# Macaca fascicularis ACAD10, Acyl-CoA dehydrogenase family member 10 [A0A2K5VLC0]

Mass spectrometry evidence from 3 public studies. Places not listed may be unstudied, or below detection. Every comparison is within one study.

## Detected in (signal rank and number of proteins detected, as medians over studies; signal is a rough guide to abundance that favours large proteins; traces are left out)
spinal cord: no. 220 of 5200 (1 study)
cerebral cortex: no. 420 of 5300 (1 study)
sperm: no. 700 of 1500 (1 study)
liver: no. 1300 of 4300 (1 study)